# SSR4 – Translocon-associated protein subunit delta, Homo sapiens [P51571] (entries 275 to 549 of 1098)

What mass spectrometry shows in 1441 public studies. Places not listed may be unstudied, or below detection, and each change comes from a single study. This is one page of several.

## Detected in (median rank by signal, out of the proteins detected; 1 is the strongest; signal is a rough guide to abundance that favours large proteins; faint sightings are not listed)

proximal tubular epithelial cells  rank 900 of 6400 (1 study)
monocytes (Homo sapiens with Zika virus)  rank 600 of 2800 (1 study)
LNCaP cells  rank 800 of 5000 (8 studies, middle half 670 to 1100)
22Rv1 cells  rank 800 of 5100 (9 studies, middle half 620 to 1400)
T cells  rank 700 of 3900 (6 studies, 190 to 1200)
peripheral blood leukemia cells  rank 850 of 5600 (3 studies, 730 to 860)
BJ-5ta cells  rank 910 of 6400 (1 study)
T47D cells  rank 700 of 3800 (7 studies, 380 to 3600)
bone marrow mesenchymal stromal cells  rank 790 of 4800 (2 studies, 200 to 1400)
NB4 cells  rank 800 of 4900 (2 studies, 690 to 910)
intervertebral disc  rank 420 of 1400 (1 study)
liver  rank 780 of 4700 (21 studies, middle half 370 to 920)
SK-N-SH cells (Homo sapiens with West Nile virus)  rank 650 of 3200 (1 study)
SKOV3-IP1 cells  rank 910 of 6300 (1 study)
UT-7 cells  rank 880 of 5900 (1 study)
skull  rank 740 of 4200 (2 studies, 720 to 770)
vertebra  rank 870 of 5700 (1 study)
kidney tubules  rank 810 of 5000 (1 study)
NT2 cells  rank 900 of 6100 (2 studies, 590 to 1200)
iPSC-derived podocytes  rank 680 of 3400 (1 study)
bone marrow mesenchymal progenitor cells  rank 680 of 3500 (1 study)
Ramos cells  rank 780 of 4500 (5 studies, 450 to 1700)
tumor pericytes  rank 870 of 5600 (1 study)
DKFZ-BT66 cells  rank 880 of 5700 (1 study)
HUVEC  rank 900 of 6000 (7 studies, 370 to 2700)
A549-ACE2 cells (Homo sapiens with Severe acute respiratory syndrome coronavirus 2)  rank 880 of 5700 (3 studies, 690 to 2300)
trophoblast stem cells  rank 840 of 5200 (2 studies, 790 to 890)
SK-N-SH cells (Homo sapiens with Japanese encephalitis virus)  rank 660 of 3200 (1 study)
pelvis bone marrow  rank 860 of 5500 (1 study)
HepaRG cells  rank 550 of 2200 (3 studies, 450 to 1100)
THP-1 cells (Homo sapiens with Mycobacterium marinum)  rank 640 of 3100 (1 study)
RCC4 cells  rank 930 of 6300 (1 study)
limbal epithelial stem cells  rank 750 of 4100 (1 study)
brown adipocytes  rank 650 of 3100 (1 study)
GAMG cells  rank 990 of 7000 (2 studies, 580 to 1400)
LGG275 astrocytoma cells  rank 860 of 5300 (1 study)
THP-1 cells (Homo sapiens with Semliki Forest virus)  rank 830 of 4900 (1 study)
Burkitt lymphoma tumor  rank 830 of 4900 (1 study)
patient-derived glioblastoma cells  rank 760 of 4100 (1 study)
N/TERT-1 keratinocytes  rank 990 of 6900 (1 study)
craniopharyngioma  rank 720 of 3600 (1 study)
prostate cancer organoids  rank 1000 of 7100 (1 study)
H4 neuroglioma cells  rank 700 of 3500 (1 study)
iPSC-derived cardiomyocytes  rank 820 of 4600 (8 studies, middle half 630 to 1300)
EBC-1 cells  rank 850 of 5000 (2 studies, 420 to 1300)
cardiac organoids  rank 870 of 5200 (2 studies, 710 to 1000)
NCI-H838 cells  rank 680 of 3100 (1 study)
SIG-M5 cells  rank 920 of 5800 (1 study)
HEK293T cells  rank 880 of 5300 (46 studies, middle half 560 to 1400)
peripheral blood AML blasts  rank 900 of 5500 (1 study)
epidermis of skin equivalent  rank 730 of 3700 (1 study)
urinary bladder  rank 670 of 3100 (2 studies, 240 to 1100)
cartilage chondrocytes  rank 680 of 3100 (1 study)
colorectal cancer organoids  rank 830 of 4600 (4 studies, 610 to 3200)
OECM-1 cells  rank 1000 of 6700 (1 study)
cancer-associated fibroblasts  rank 1000 of 6700 (2 studies, 540 to 1500)
A549 cells  rank 970 of 6300 (26 studies, middle half 550 to 1400)
OCI-AML2 cells  rank 890 of 5200 (2 studies)
iPSC-derived microglia  rank 850 of 4800 (4 studies, 560 to 2600)
SK-N-SH cells  rank 710 of 3300 (1 study)
myoblasts (Homo sapiens with Zika virus)  rank 710 of 3300 (1 study)
iPSC-derived myoblasts  rank 930 of 5700 (1 study)
enteroids  rank 980 of 6300 (1 study)
Caki-1 cells  rank 580 of 2200 (3 studies, 550 to 1100)
EOL-1 cells  rank 950 of 5900 (1 study)
endothelial cells  rank 640 of 2700 (2 studies, 130 to 1100)
pancreatic stellate cells  rank 810 of 4200 (1 study)
A375 cells  rank 940 of 5600 (16 studies, middle half 720 to 1200)
KG-1a cells  rank 970 of 6000 (1 study)
colon organoids  rank 920 of 5400 (2 studies, 600 to 1200)
medulloblastoma tumor  rank 1100 of 8300 (1 study)
HBLAK cells  rank 620 of 2400 (1 study)
LS1034 cells  rank 1100 of 7900 (1 study)
H226 cells  rank 710 of 3100 (1 study)
colorectal adenoma  rank 910 of 5200 (2 studies, 760 to 1100)
DLD-1 cells  rank 780 of 3800 (9 studies, middle half 650 to 1000)
HPAF-II cells  rank 660 of 2700 (3 studies, 480 to 1200)
organotypic epidermis  rank 1000 of 6700 (1 study)
distal colon  rank 500 of 1600 (1 study)
293T cells (Homo sapiens with Severe acute respiratory syndrome coronavirus 2)  rank 1100 of 7600 (1 study)
skeletal muscle myotubes  rank 750 of 3400 (2 studies, 580 to 920)
hepatocytes  rank 760 of 3500 (7 studies, 340 to 1100)
keratinocytes  rank 820 of 4100 (6 studies, 370 to 1600)
chorionic villi  rank 500 of 1500 (1 study)
double-positive cells  rank 970 of 5800 (1 study)
epidermal keratinocytes  rank 700 of 2900 (3 studies, 330 to 1200)
urothelial tumor cells  rank 790 of 3700 (1 study)
U-87 MG cells  rank 930 of 5200 (4 studies, 430 to 1600)
293T cells  rank 950 of 5400 (2 studies, 800 to 1100)
HEK293 cells  rank 1000 of 5900 (49 studies, middle half 600 to 1200)
pancreatic cancer cells  rank 1000 of 6300 (3 studies, 1000 to 1100)
LS174T cells  rank 900 of 4700 (2 studies, 400 to 1400)
UMRC-2 cells  rank 640 of 2400 (1 study)
breast tumor  rank 750 of 3200 (9 studies, middle half 480 to 830)
mature monocyte-derived dendritic cells (Homo sapiens with human herpesvirus 2)  rank 820 of 3800 (1 study)
colon  rank 870 of 4300 (9 studies, middle half 810 to 1200)
SET-2 cells  rank 1000 of 5900 (1 study)
myoblasts  rank 690 of 2700 (2 studies, 660 to 720)
foreskin fibroblasts  rank 730 of 3000 (3 studies, 610 to 2300)
cerebral organoids  rank 950 of 5100 (8 studies, middle half 880 to 1200)
coronary artery endothelial cells  rank 830 of 3900 (4 studies, 620 to 1100)
gastric cancer cell lines  rank 1200 of 7500 (1 study)
ACH-3P cells  rank 680 of 2600 (1 study)
CHLA-266 cells  rank 710 of 2700 (1 study)
SW620 cells  rank 960 of 5000 (6 studies, 530 to 1900)
intervertebral disc (Homo sapiens with Mycobacterium tuberculosis)  rank 500 of 1400 (1 study)
kidney organoids  rank 840 of 3800 (2 studies, 670 to 1000)
differentiated neural progenitor cells  rank 1000 of 5900 (1 study)
MelJuSo cells  rank 970 of 5000 (2 studies, 510 to 1400)
head and neck squamous cell carcinoma tumor  rank 1300 of 9200 (1 study)
naive pluripotent stem cells  rank 890 of 4300 (1 study)
dentate gyrus  rank 960 of 4900 (1 study)
pericytes (Homo sapiens with Human immunodeficiency virus 1 with Severe acute respiratory syndrome coronavirus 2)  rank 1100 of 6500 (1 study)
MDA-MB-231 cells  rank 880 of 4200 (37 studies, middle half 580 to 1500)
MM.1S cells  rank 1000 of 5600 (8 studies, middle half 450 to 2300)
451Lu cells  rank 870 of 4000 (1 study)
HCC38 cells  rank 430 of 960 (1 study)
arterial media  rank 360 of 670 (1 study)
MFM223 and MDA-MB-231 cells  rank 1200 of 6900 (1 study)
monocyte-derived mature dendritic cells (Homo sapiens with Human alphaherpesvirus 2)  rank 860 of 3900 (1 study)
pancreatic tumor  rank 990 of 5100 (4 studies, 700 to 1300)
CD34+ bone marrow cells  rank 890 of 4100 (1 study)
OCI-AML5 cells  rank 1100 of 5900 (1 study)
bronchial epithelial cells  rank 950 of 4600 (2 studies, 720 to 1200)
JSQ-3 cells  rank 800 of 3300 (1 study)
pericytes (Homo sapiens with Severe acute respiratory syndrome coronavirus 2)  rank 1100 of 6500 (1 study)
platelets  rank 810 of 3300 (6 studies, 530 to 2100)
liver microtissues  rank 510 of 1300 (1 study)
MCF10A cells  rank 830 of 3400 (11 studies, middle half 550 to 1100)
bladder cancer cell lines  rank 990 of 4900 (1 study)
NUGC cells  rank 670 of 2200 (1 study)
bone marrow stromal cells  rank 750 of 2800 (2 studies, 650 to 860)
SK-N-BE(2) cells  rank 1200 of 6600 (2 studies, 710 to 1600)
iPSC-derived cardioids  rank 970 of 4600 (1 study)
PNT1A cells  rank 1000 of 5300 (1 study)
Jurkat cells  rank 1100 of 6300 (16 studies, middle half 840 to 1700)
SH-SY5Y cells  rank 1200 of 7300 (14 studies, middle half 1000 to 2500)
THP-1 macrophages  rank 990 of 4800 (9 studies, middle half 610 to 1200)
myospheres  rank 720 of 2500 (1 study)
esophageal epithelium  rank 720 of 2500 (1 study)
monocyte-derived mature dendritic cells  rank 900 of 3900 (1 study)
internal thoracic artery endothelial cells  rank 800 of 3000 (1 study)
trigeminal ganglion  rank 700 of 2300 (1 study)
MKN cells  rank 690 of 2200 (1 study)
neurons  rank 1100 of 5800 (1 study)
monocyte-derived mature dendritic cells (Homo sapiens with Human alphaherpesvirus 1)  rank 910 of 3900 (1 study)
NIH:OVCAR-3 cells  rank 1000 of 4900 (1 study)
SK-MEL-239 cells  rank 1000 of 4700 (1 study)
pancreatic duct-like organoids  rank 1100 of 5200 (2 studies, 400 to 1700)
esophagus  rank 1000 of 4600 (4 studies, 320 to 2700)
A549 cells (Homo sapiens with Influenza A virus)  rank 1200 of 7100 (4 studies, 740 to 3200)
placental villi (Homo sapiens with Zika virus)  rank 830 of 3200 (1 study)
PeTa cells  rank 890 of 3700 (1 study)
induced neurons  rank 1200 of 6400 (5 studies, 740 to 1900)
Ishikawa cells  rank 1100 of 5400 (2 studies, 210 to 1900)
KYSE-270 cells  rank 1300 of 8300 (1 study)
breast  rank 750 of 2600 (5 studies, 480 to 2000)
adipocytes  rank 900 of 3700 (2 studies, 640 to 1200)
Panc-1 cells  rank 1100 of 5900 (7 studies, 460 to 2500)
N/TERT keratinocytes  rank 1000 of 4700 (1 study)
pancreatic cancer cell lines  rank 870 of 3500 (1 study)
medulloblastoma  rank 1300 of 7700 (2 studies, 1100 to 1500)
OE19 cells  rank 840 of 3200 (1 study)
ABC-1 cells  rank 860 of 3300 (1 study)
DKFZ-BT40 cells  rank 1100 of 5600 (1 study)
liver spheroids  rank 900 of 3700 (2 studies, 600 to 1200)
proximal colon  rank 590 of 1600 (1 study)
circulating osteoprogenitor cells  rank 800 of 2900 (1 study)
SCC61 cells  rank 860 of 3300 (1 study)
colorectal tumor  rank 950 of 4000 (5 studies, 620 to 1200)
HT-1080 cells  rank 1100 of 5000 (5 studies, 580 to 1800)
U2OS cells  rank 1000 of 4800 (20 studies, middle half 740 to 1500)
NT2-D1 cells  rank 1000 of 4800 (1 study)
prostate tumor xenograft  rank 580 of 1500 (1 study)
LM3 cells  rank 1100 of 5300 (1 study)
glomerulus  rank 810 of 2900 (2 studies, 410 to 1200)
NCI-H2030 cells  rank 1100 of 5600 (2 studies, 680 to 1600)
MRC-5 cells  rank 900 of 3600 (2 studies, 280 to 1500)
HFE cells  rank 620 of 1700 (1 study)
lentoid bodies  rank 1400 of 8700 (1 study)
RKO cells  rank 1100 of 5200 (9 studies, middle half 1100 to 1200)
LN-229 cells  rank 670 of 2000 (2 studies, 650 to 690)
skull bone marrow  rank 1000 of 4300 (1 study)
SW1710 cells  rank 760 of 2500 (1 study)
WPMY-1 cells  rank 840 of 3100 (1 study)
neutrophils  rank 870 of 3200 (3 studies, 590 to 1400)
ARPE-19 cells  rank 1200 of 6600 (2 studies, 690 to 1800)
placental villi  rank 870 of 3200 (1 study)
UM-UC-3 cells  rank 990 of 4100 (2 studies, 610 to 1400)
peripheral blood mononuclear cells  rank 1200 of 5900 (5 studies, 430 to 2900)
H460 cells  rank 1100 of 4800 (2 studies, 550 to 1600)
QH cells  rank 920 of 3500 (1 study)
sperm  rank 980 of 4000 (7 studies, 650 to 1500)
thoracic aorta  rank 1300 of 6800 (1 study)
Capan-2 cells  rank 920 of 3600 (2 studies, 710 to 1100)
SK-OV-3 cells  rank 1000 of 4400 (4 studies, 450 to 2400)
BEAS-2B cells  rank 1100 of 5100 (2 studies, 490 to 1700)
ascending colon  rank 740 of 2300 (1 study)
WaGa cells (Homo sapiens with Merkel cell polyomavirus)  rank 1000 of 4200 (1 study)
pancreatic stroma  rank 700 of 2000 (1 study)
mature monocyte-derived dendritic cells (Homo sapiens with human herpesvirus 1)  rank 960 of 3800 (1 study)
MDA-MB-468 cells  rank 1200 of 5600 (5 studies, 630 to 3000)
HEL92.1.7 cells  rank 1200 of 5800 (1 study)
intestinal epithelial cell monolayers  rank 1200 of 5500 (1 study)
Kasumi-1 cells  rank 1100 of 5200 (2 studies, 730 to 1500)
NCI-H1650 cells  rank 910 of 3300 (1 study)
Purkinje cells  rank 920 of 3400 (1 study)
amnion  rank 720 of 2100 (1 study)
maternal-fetal contact region  rank 550 of 1200 (1 study)
Huh7 cells (Homo sapiens with MERS coronavirus)  rank 1300 of 6900 (1 study)
visceral adipose tissue  rank 800 of 2500 (1 study)
high-grade glioma  rank 940 of 3500 (2 studies, 460 to 1400)
CaOV3 cells  rank 1100 of 5000 (1 study)
cartilage  rank 400 of 620 (1 study)
2102Ep cells  rank 910 of 3200 (1 study)
KMS-34 cells  rank 1100 of 4700 (1 study)
MCF-7 cells  rank 1000 of 4200 (33 studies, middle half 680 to 1400)
HCT-15 cells  rank 1200 of 5900 (2 studies, 450 to 2000)
infrarenal aorta  rank 780 of 2300 (1 study)
epidermis  rank 740 of 2100 (4 studies, 440 to 1400)
lung  rank 930 of 3200 (10 studies, middle half 650 to 1300)
WM-266-4 cells  rank 810 of 2500 (1 study)
pheochromocytoma cells  rank 990 of 3600 (1 study)
OCI cells  rank 880 of 2900 (1 study)
epiretinal membrane  rank 560 of 1200 (1 study)
muscle-tendon tissue  rank 900 of 3000 (1 study)
germinal vesicle oocytes  rank 1300 of 6000 (1 study)
pancreatic tumor stroma  rank 720 of 1900 (1 study)
1321N1 cells  rank 1700 of 11000 (1 study)
urothelial tumoroids  rank 1000 of 3800 (1 study)
786-O cells  rank 670 of 1600 (3 studies, 380 to 670)
embryo  rank 570 of 1200 (1 study)
sonicate fluid  rank 870 of 2700 (1 study)
2-cell embryo  rank 1300 of 6100 (1 study)
OCI-AML3 cells  rank 1100 of 4300 (3 studies, 720 to 1200)
HCT116 cells  rank 1200 of 5300 (33 studies, middle half 860 to 1600)
HK-2 cells  rank 1100 of 4600 (2 studies, 220 to 2100)
WI-38 cells  rank 850 of 2500 (1 study)
metastatic pancreatic ductal adenocarcinoma tumor  rank 1400 of 7000 (1 study)
acute myeloid leukemia cells  rank 1100 of 4300 (1 study)
CD8+ T cells  rank 880 of 2600 (3 studies, 620 to 900)
iPSC-derived dopaminergic neurons  rank 1600 of 8800 (1 study)
bone marrow-derived mesenchymal stromal cells  rank 440 of 650 (1 study)
endometrial organoids  rank 560 of 1100 (1 study)
KM12 cells  rank 1300 of 5500 (2 studies, 370 to 2200)
carotid atherosclerotic plaque  rank 950 of 3000 (2 studies, 740 to 1200)
low-grade serous ovarian cancer cells  rank 1000 of 3400 (1 study)
breast cell lines  rank 850 of 2300 (1 study)
BxPC-3 cells  rank 1000 of 3400 (2 studies)
appendix  rank 790 of 2000 (1 study)
DAOY cells  rank 1400 of 5900 (2 studies, 460 to 2300)
RPE1 cells  rank 980 of 3000 (5 studies, 180 to 2300)
C-28/I2 cells  rank 1100 of 3800 (1 study)
H292 cells  rank 730 of 1700 (1 study)
metastatic tumor  rank 810 of 2100 (1 study)
U937 cells  rank 1300 of 5400 (6 studies, 600 to 3600)
diffuse intrinsic pontine glioma cells  rank 920 of 2600 (1 study)
A673 cells  rank 1400 of 5900 (2 studies, 1200 to 1600)
HLE-B3 cells  rank 1200 of 4600 (1 study)
CHP-212 cells  rank 790 of 1900 (1 study)
brainstem organoids  rank 990 of 3000 (1 study)
BT12 cells  rank 880 of 2400 (1 study)
Ewing sarcoma cells  rank 1600 of 7300 (1 study)
SUP-T1 cells  rank 950 of 2700 (2 studies, 640 to 1200)
chronic lymphocytic leukemia cells  rank 1100 of 3800 (3 studies, 910 to 1200)
SeAx cells  rank 1100 of 3500 (1 study)
embryonic stem cells  rank 1500 of 7100 (6 studies, 780 to 3700)
CD34+ hematopoietic stem/progenitor cells  rank 1500 of 7000 (1 study)
MRC-5 cells (Homo sapiens with Simian adenovirus Y25 with Severe acute respiratory syndrome coronavirus 2)  rank 1400 of 5900 (1 study)
BT-20 cells  rank 1400 of 6000 (2 studies, 160 to 2700)
SU.86.86 cells  rank 1600 of 7900 (1 study)
OE33 cells  rank 1200 of 4600 (2 studies, 1200 to 1300)
143B cells  rank 1200 of 4500 (1 study)
kidney tubular epithelial cells  rank 1800 of 9200 (1 study)
ileum  rank 1100 of 3500 (1 study)